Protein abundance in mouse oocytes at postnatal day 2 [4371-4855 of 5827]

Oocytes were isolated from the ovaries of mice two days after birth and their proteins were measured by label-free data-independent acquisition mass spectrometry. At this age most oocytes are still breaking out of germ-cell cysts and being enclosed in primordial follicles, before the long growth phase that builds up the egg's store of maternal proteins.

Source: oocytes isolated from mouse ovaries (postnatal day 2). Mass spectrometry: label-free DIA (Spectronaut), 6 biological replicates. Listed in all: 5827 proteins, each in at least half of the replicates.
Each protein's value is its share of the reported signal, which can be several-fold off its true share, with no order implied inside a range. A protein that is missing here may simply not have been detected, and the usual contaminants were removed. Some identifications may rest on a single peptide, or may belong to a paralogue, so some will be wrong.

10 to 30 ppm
* 2310022A10Rik
* Abcc10
* Abcd1
* Ablim2
* Abracl
* Abraxas1
* Abtb2
* Acaa2
* Acacb
* Acot8
* Acox3
* Adamts17
* Adarb1
* Add1
* Adnp
* Aftph
* Ahctf1
* Aif1l
* Akr1c19
* Akt1
* Aldh3a2
* Amot
* Anapc7
* Ap5m1
* Apba1
* Apbb2
* Apmap
* Arel1
* Arfgef3
* Arg2
* Arhgap29
* Arhgef1
* Arid1a
* Arl6
* Arln
* As3mt
* Ascc3
* Ash2l
* Atad2b
* Atp1a3
* Atp6v0a2
* Azi2
* Bag1
* Bag5
* Banp
* Baz1a
* Baz1b
* Baz2a
* Bcap29
* Bcl2l1
* Bltp2
* Bnc1
* Bod1l
* Bpnt2
* Brap
* Brat1
* Brd3
* Bub1b
* Bud13
* Bud31
* Camk2d
* Capn5
* Capn7
* Ccdc50
* Ccdc90b
* Ccnb1ip1
* Cd151
* Cd36
* Cdh3
* Cdk5rap1
* Cdk7
* Cebpzos
* Cecr2
* Cep97
* Cfap298
* Cfap65
* Chchd7
* Chmp6
* Chtf8
* Ckap4
* Clasp1
* Clmn
* Clp1
* Cnot4
* Col6a5
* Cpt1a
* Crcp
* Crebbp
* Creg1
* Ctnnbip1
* Cxadr
* Cyb5r1
* Cyp2ab1
* D1Pas1
* Daxx
* Dcaf4
* Dcaf5
* Dcun1d2
* Ddx28
* Ddx3y
* Ddx47
* Decr1
* Dgkk
* Dhx33
* Dip2c
* Dlg2
* Dnaaf5
* Dnajb4
* Dnmt1
* Dock1
* Dvl2
* Dxo
* Edem2
* Eef1akmt2
* Eef1akmt4
* Enpp4
* Eola1
* Epas1
* Epb41
* Epb41l5
* Ercc2
* Eri1
* Exoc2
* Exoc5
* Exoc7
* Fam118a
* Fam193a
* Fam20b
* Fam98b
* Fbxl12
* Fbxo40
* Fbxw11
* Fbxw19
* Fer
* Fibp
* Flot1
* Fnbp1l
* Fra10ac1
* Ftdc2
* Fyco1
* Gapdhs
* Gbf1
* Gbp8
* Gcc1
* Gcnt4
* Get1
* Glcci1
* Gm773
* Gmip
* Gmpr
* Gnai1
* Gpn3
* Gpr89
* Gsk3a
* Gtf3c5
* Gtpbp8
* Gys1
* Haus3
* Hax1
* Hdac4
* Hemk2
* Hexa
* Hmces
* Hmgn5
* Hpf1
* Htra2
* Hus1
* Iap
* Ice2
* Idi1
* Ifi30
* Ift81
* Igdcc4
* Il1rap
* Inpp4a
* Ints11
* Itgav
* Kif21a
* Kif2c
* Kmt2c
* Knstrn
* Lcmt2
* Ldhal6b
* Ldhc
* Lgalsl
* Limk2
* Lims1
* LRWD1
* Lsm11
* Lta4h
* Madd
* Maf1
* Maip1
* Man2a1
* Map1lc3a
* Map2k7
* Map3k5
* Map7d1
* Mcm3ap
* Med4
* Mettl14
* Mettl27
* Mex3c
* Mis12
* Mlh1
* Mnat1
* Morc2a
* Mplkip
* Mpv17
* Mrpl32
* Mrps10
* Mtfr2
* Mtmr1
* Mtpap
* Mtrf1l
* Myo18a
* Myo1b
* Mzt1
* Naa12
* Nbr1
* Ncapg
* Nceh1
* Nectin3
* Nek4
* Nek7
* Ngrn
* Ninj1
* Nip7
* Nisch
* Nlrp4b
* Nop9
* Nos1
* Npl
* Npm2
* Nr2c2ap
* Nrbf2
* Nt5dc2
* Nudt10/Nudt11
* Nudt8
* Nup50
* Ocrl
* Orc3
* Osbpl11
* Osbpl8
* Oxsm
* Paat
* Patl2
* Paxip1
* Pdcl3
* Pdha2
* Pdzd8
* Pex1
* Pex3
* Pex5
* Pfkfb3
* Pfkm
* Phkg2
* Pikfyve
* Pin1rt1
* Pithd1
* Pla2g15
* Plekhg1
* Pnkd
* Pnpt1
* Polg
* Polr1b
* Polrmt
* Ppfibp1
* Ppil2
* Ppp1r12c
* Ppp1r9b
* Prex1
* Prkrip1
* Prpf39
* Psen2
* Ptdss2
* Ptgr1
* Ptk2
* Ptp4a1
* Ptpn1
* Pum3
* Pycr2
* Pygo2
* Rab23
* Rac3
* Rad54b
* Rala
* Ralgapa2
* Rbbp9
* Rbm45
* Rdh10
* Rdh11
* Retreg1
* Retreg2
* Rft1
* Rimoc1
* Rnf220
* Rnf25
* Rock2
* Rprd2
* Rps6kb1
* Rrp15
* Sall4
* Sap30bp
* Scamp2
* Sdcbp
* Setd1a
* Sin3b
* Sipa1l3
* Sirt5
* Skic3
* Slc11a2
* Slc12a6
* Slc16a1
* Slc45a3
* Slu7
* Smarcd2
* Smim26
* Smyd4
* Snap47
* Snx29
* Soat1
* Sohlh2
* Sorbs1
* Sp1
* Spag1
* Sqstm1
* Stard10
* Synj1
* Syvn1
* Szrd1
* Taf9
* Talpid3
* Tdrd12
* Tex14
* Tfcp2
* Tgfbr1
* Thada
* Thoc2
* Timm17a
* Tlk1
* Tmem135
* Tmem143
* Tmem65
* Tmf1
* Tmod3
* Tnip1
* Tom1l1
* Top1
* Top2a
* Tprn
* Trappc13
* Tsc1
* Tsc22d1
* Tsr2
* Tubgcp6
* Txnrd1
* Uap1
* Ube3d
* Ubqln2
* Unc119
* Uqcc3
* Vamp2
* Vhl
* Vil1
* Vim
* Vipas39
* Virma
* Vkorc1l1
* Vps33a
* Vps37b
* Vps54
* Wac
* Wasf1
* Wdfy3
* Wfs1
* Wwox
* Xpot
* Zbtb18
* Zc3h4
* Zfhx3
* Zfp644
* Zfp652
* Zfyve27
* Zgpat
* Zmiz2
* Znf385a
* Znf830
* Zup1

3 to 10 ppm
* Adad1
* Ahsa2
* Akt1s1
* Aldoart2
* Arrdc1
* Asap2
* B4galt2
* C2cd2
* Camkmt
* Ccnh
* Cenpo
* Cfap36
* Cfdp1
* Cgnl1
* Cisd1
* Cnpy4
* Crybg3
* Ctcf
* Cyp2f2
* Dcaf13
* Ddb2
* Ddx51
* Ddx52
* Dennd11
* Dffa
* Dhx32
* Dock3
* Eapp
* Ehbp1
* Eif1ad
* Engase
* Gm49486
* Gtf2a1l
* Gtf2h3
* Hlcs
* Hm13
* Ifrd1
* Irf2bp1
* Itm2b
* Jarid2
* Kif5b
* Lrrc42
* Mboat7
* Mctp2
* Mettl3
* Morf4l2
* Mospd2
* Mpdz
* Mutyh
* Nkap
* Noto
* Nsun4
* Pacs2
* Palld
* Pdlim5
* Phlpp1
* Pmvk
* Pou6f1
* Prim1
* Ptcd1
* Pus7
* Pusl1
* Pwwp3a
* Q91WE4 (UPF0729 protein C18orf32 homolog)
* Qtrt1
* Raver2
* Reep4
* Rps6kc1
* Rpusd3
* Sar1b
* Sirt6
* Slc25a35
* Slc39a11
* Slirp
* Slmap
* Smarcc2
* Snx9
* Spag7
* Specc1
* Specc1l
* Spmap1
* Srcap
* Ssna1
* Stk35
* Tab1
* Taf12
* Taf8
* Tax1bp3
* Tbc1d8
* Tex2
* Tmem165
* Tmem209
* Trip11
* Utp20
* Zbtb8os
* Zcchc8